IARS2 – isoleucine--tRNA ligase in Equus caballus

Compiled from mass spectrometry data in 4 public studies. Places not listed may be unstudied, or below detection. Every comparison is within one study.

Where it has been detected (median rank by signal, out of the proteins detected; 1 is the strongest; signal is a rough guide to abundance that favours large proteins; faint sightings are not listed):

- right atrium — #260 of 3900 (2 studies, 180 to 340)
- left atrium — #260 of 3100 (3 studies, 190 to 390)
- left ventricle — #300 of 3600 (2 studies, 190 to 420)
- right ventricle — #380 of 4600 (1 study)
- myofibroblasts — #1600 of 3200 (1 study)